Caenorhabditis elegans F27D4.1 – Probable electron transfer flavoprotein subunit alpha, mitochondrial [Q93615]

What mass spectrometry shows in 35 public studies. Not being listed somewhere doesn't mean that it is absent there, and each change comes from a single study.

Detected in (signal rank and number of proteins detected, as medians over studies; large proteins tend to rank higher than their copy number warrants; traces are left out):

* dauer larva [rank 94 of 3100 (1 study)]
* whole animal [rank 150 of 4700 (4 studies, 120 to 190)]
* whole organism [rank 160 of 3800 (7 studies, 120 to 360)]
* intestine [rank 140 of 2100 (1 study)]
* L4 larva [rank 180 of 3800 (2 studies, 180 to 190)]
* whole body [rank 210 of 4900 (10 studies, middle half 160 to 250)]
* gravid adult [rank 180 of 3400 (1 study)]
* young adult [rank 180 of 3000 (4 studies, 93 to 520)]
* larva [rank 200 of 3300 (1 study)]
* adult worm [rank 230 of 2100 (1 study)]
* whole worm [rank 210 of 1400 (1 study)]
* gonad [rank 340 of 2500 (1 study)]
* embryo [rank 300 of 1900 (1 study)]
* germline [rank 230 of 720 (1 study)]

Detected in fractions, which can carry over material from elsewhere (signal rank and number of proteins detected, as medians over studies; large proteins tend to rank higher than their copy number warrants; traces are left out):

* whole-animal lysate, insoluble fraction [rank 86 of 2700 (1 study)]
* whole-animal lysate, soluble fraction [rank 190 of 4000 (1 study)]
* larva, soluble fraction [rank 88 of 790 (1 study)]
* whole animal, insoluble fraction [rank 250 of 3900 (1 study)]
* whole animal, polysomes [rank 290 of 2900 (1 study)]
* L4 larva, mitochondria [rank 640 of 5900 (1 study)]

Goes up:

* daf-2(e1370) vs wild type, both at day 15 of adulthood — whole adult C. elegans worms — 1.7× (n=4)

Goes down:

* L3 larvae (exiting dauer) vs dauer larvae — whole daf-2(e1370) mutant Caenorhabditis elegans larvae — 1.8× (n=3)
* day 6 vs day 0, wild type — insoluble protein aggregates from Caenorhabditis elegans — 2× (n=3)
* added Hsp16.2 vs no added chaperone — insoluble fraction of lysate from non-synchronized hsp-17 deletion Caenorhabditis elegans heated at 37 °C — 1.5× (n=4)
* added Sip1 vs no added chaperone — insoluble fraction of lysate from non-synchronized hsp-17 deletion Caenorhabditis elegans heated at 37 °C — 2.2× (n=4)
* day 15 vs day 1 of adulthood, wild type — whole adult C. elegans worms — 2.6× (n=4)

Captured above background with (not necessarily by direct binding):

* GCN-1 pull-down vs N2 control — GFP-Trap pull-downs from Caenorhabditis elegans — 2.8× (n=3)

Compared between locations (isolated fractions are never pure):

* gonad vs intestine, single-worm tissue — Caenorhabditis elegans — 4.3× lower (n=6)
* gonad vs intestine, tissue pooled from five worms — Caenorhabditis elegans — 4.7× lower (n=4)
* gonad vs intestine — Caenorhabditis elegans — 6.3× lower (n=3)